# Poly [ADP-ribose] polymerase 1 (PARP1), Bos taurus [P18493]

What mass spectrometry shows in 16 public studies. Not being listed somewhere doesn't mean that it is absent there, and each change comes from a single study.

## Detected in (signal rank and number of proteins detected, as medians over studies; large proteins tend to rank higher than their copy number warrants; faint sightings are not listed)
testis | rank 160 of 4400 (1 study)
blastocyst | rank 160 of 2200 (2 studies, 110 to 210)
peripheral blood lymphocytes | rank 160 of 1900 (1 study)
MDBK cells (Bos taurus with Caprine alphaherpesvirus 1) | rank 210 of 3100 (1 study)
MDBK cells | rank 210 of 3100 (1 study)
anterior pituitary | rank 230 of 3800 (1 study)
rumen epithelium | rank 260 of 3000 (1 study)
arcuate nucleus | rank 320 of 4300 (1 study)
4-6 cell embryo | rank 350 of 1600 (1 study)
8-12 cell embryo | rank 370 of 1600 (1 study)
myoblasts | rank 640 of 4800 (1 study)
cumulus cells | rank 460 of 2100 (1 study)
endometrial epithelial cells | rank 420 of 1700 (1 study)
granulosa cells | rank 790 of 4100 (1 study)
submandibular gland | rank 700 of 3100 (1 study)
embryo | rank 590 of 1700 (1 study)
kidney | rank 2300 of 5200 (1 study)

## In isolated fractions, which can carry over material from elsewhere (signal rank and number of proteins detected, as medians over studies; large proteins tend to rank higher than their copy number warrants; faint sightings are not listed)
endometrium, decellularized extracellular matrix | rank 520 of 1900 (1 study)

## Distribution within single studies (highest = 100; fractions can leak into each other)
blastocyst 100, 4-6 cell embryo 35, 8-12 cell embryo 34

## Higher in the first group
blastocyst vs 8-12 cell stage [pools of 4 in vivo-developed embryos from Holstein donor cows]: 2.7-fold (n=4)

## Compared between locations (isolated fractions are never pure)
endometrium vs oviduct [Bos taurus decellularized extracellular matrix]: 1.6-fold higher (n=10)